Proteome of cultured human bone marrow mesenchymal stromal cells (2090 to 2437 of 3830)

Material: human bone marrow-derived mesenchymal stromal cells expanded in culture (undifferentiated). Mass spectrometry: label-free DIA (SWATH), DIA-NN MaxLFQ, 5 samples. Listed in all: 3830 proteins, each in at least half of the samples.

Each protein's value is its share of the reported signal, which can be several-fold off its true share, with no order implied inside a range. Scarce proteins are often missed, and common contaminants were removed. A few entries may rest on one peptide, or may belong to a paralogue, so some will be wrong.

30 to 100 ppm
• AAAS
• AADACL3
• ABCF2
• ABHD14B
• ACADS
• ACO1
• ACOX3
• ADA
• ADAM17
• ADGRE5
• ADPGK
• AKR1C3
• ALDH16A1
• ALDH1A2
• ALG8
• ALPL
• ANKFY1
• ANKRD24
• ANTXR1
• APPL1
• ARHGEF17
• ARL3
• ARMCX1
• ARMCX2
• ASL
• ATP11C
• BCAM
• BCAP29
• BIN1
• BLVRA
• BPNT2
• BRD9
• BRIX1
• C8orf82
• CAD
• CARD19
• CASP3
• CCDC22
• CCN1
• CHMP3
• CHMP6
• CLCC1
• CLK3
• COPG2
• COX7A1
• CPD
• CRABP2
• CRLF1
• CSK
• CSTB
• CSTF1
• CTNNBL1
• CTTNBP2NL
• CUL2
• CYBC1
• CYRIB
• DBT
• DCLK1
• DDAH1
• DDT
• DDX23
• DDX27
• DDX46
• DEGS1
• DGKA
• DHCR7
• DHRS4
• DHRS7B
• DNA2
• DNAJB1
• DNAJB4
• DNAJC1
• DNASE1L1
• DOCK5
• DOCK7
• DPY19L1
• DRAP1
• DRG2
• DSP
• ECE1
• EDC4
• EDF1
• EFEMP2
• EFR3A
• EHD3
• EIF2B3
• EIF4G3
• EMC10
• EMC3
• ENDOG
• ENTPD1
• EOGT
• EPS8
• ERC1
• ERI3
• EXOC2
• EXOC3
• EXOC4
• EXOC7
• FAHD2A
• FAM136A
• FAM162A
• FCGRT
• FDX1
• FNTA
• GADD45GIP1
• GAS6
• GCLM
• GIGYF2
• GIPC1
• GLA
• GLT8D1
• GNB2
• GOLGA2
• GOLM2
• GRAMD2B
• GSDME
• GUK1
• HDAC2
• HDGFL3
• HDHD5
• HEATR5A
• HGSNAT
• HIP1
• HPCAL1
• HSPA2
• HYCC1
• IBA57
• ICAM1
• ISCU
• IST1
• ITGA2
• KDSR
• KGD4
• KIRREL1
• KLHL22
• KRAS
• KRT8
• LACTB2
• LAS1L
• LCLAT1
• LEMD3
• LOXL1
• LPCAT3
• LRRFIP2
• LSM2
• LUC7L3
• LYPLA1
• LYRM4
• MAP1LC3A
• MAP2K1
• MARCHF5
• MCAM
• MCCC1
• MFN2
• MFSD1
• MGAT1
• MICU1
• MMGT1
• MRE11
• MRPL11
• MRPL13
• MRPL15
• MRPL27
• MRPL3
• MRPL4
• MRPL44
• MRPL45
• MRPL9
• MRPS15
• MRPS18A
• MRPS25
• MRPS28
• MRPS35
• MRRF
• MT-ND1
• MT-ND4
• MTA2
• MTAP
• MUC20
• MXRA5
• MYO1E
• NAMPT
• NASP
• NBAS
• NCBP1
• NDUFA12
• NDUFAF3
• NDUFB5
• NECAP2
• NEK9
• NFS1
• NFYB
• NOP10
• NOTCH3
• NQO2
• NUMBL
• NUP160
• NUP37
• NUP43
• NUP54
• NUP62
• NUP85
• NUP98
• OGA
• OPLAH
• OPTN
• OSBPL9
• OSTC
• PACS1
• PDCD4
• PDE12
• PDE1C
• PDE5A
• PDPR
• PEAK1
• PHLDB1
• PHLDB2
• PIGU
• PIP4K2A
• PLPBP
• PMM2
• PNPLA6
• PNPO
• POLDIP2
• POLE
• POLR2E
• PPCS
• PPFIA1
• PPM1A
• PPM1G
• PPME1
• PPP1R9B
• PPP2R2A
• PPP2R5D
• PSMD9
• PTCD3
• PTP4A1
• PTPN11
• PTPN23
• PTPRA
• PTRH2
• PWP1
• RAB12
• RAB22A
• RAB31
• RAB4B
• RABL3
• RANBP3
• RBBP7
• RBM25
• RBMS2
• RELT
• RFT1
• RHOB
• RHOT1
• RIC8A
• RMDN2
• RNF170
• ROCK1
• ROR1
• RPA1
• RPA2
• RPF2
• RPL13A
• RPRD1B
• RRS1
• RTCA
• RUSF1
• SAFB2
• SARS2
• SCAMP1
• SCPEP1
• SCRIB
• SEC16A
• SEC24A
• SELENOF
• SGCB
• SGCE
• SH3D19
• SH3PXD2B
• SIAE
• SIRPA
• SKIC3
• SLC12A7
• SLC25A13
• SLC25A22
• SLC27A1
• SLC27A3
• SLC30A1
• SLC30A9
• SLC38A2
• SMARCA5
• SMC3
• SMDT1
• SNAPIN
• SNRPB2
• SNX27
• SNX4
• SON
• SORD
• SPR
• SPRYD4
• STAM2
• STAT2
• STAT3
• STK24
• STRIP1
• STUB1
• STXBP5
• SUPV3L1
• SVIL
• SYNC
• SYNJ2BP
• TAX1BP3
• TIMM13
• TIMM8A
• TM9SF1
• TMEM230
• TMEM245
• TMEM97
• TNS3
• TOP2B
• TOR1A
• TRMT10C
• TRPV2
• TSG101
• TSNAX
• TUBG1
• TUSC3
• UBE2L3
• UBQLN1
• UBR4
• UBXN1
• UCHL3
• UFC1
• UQCR10
• UQCRFS1
• UROD
• VMP1
• VPS16
• VPS45
• VPS4A
• VPS4B
• WLS
• WNK1
• YARS2
• ZFR